== PF3D7_0405900 – Apical sushi protein in Plasmodium falciparum ==

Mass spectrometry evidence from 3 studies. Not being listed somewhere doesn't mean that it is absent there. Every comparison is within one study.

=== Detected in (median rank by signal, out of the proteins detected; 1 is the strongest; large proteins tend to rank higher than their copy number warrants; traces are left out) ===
cultured cells (Plasmodium falciparum with Homo sapiens) | no. 810 of 2500 (1 study)
gametocytes | no. 1400 of 4300 (1 study)
cultured cells | no. 2300 of 3800 (2 studies, 1900 to 2700)

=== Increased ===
DPL deletion vs wild type, day 9, in Plasmodium falciparum IGP2 gametocytes in cultured human red blood cells: 1.7× (n=4)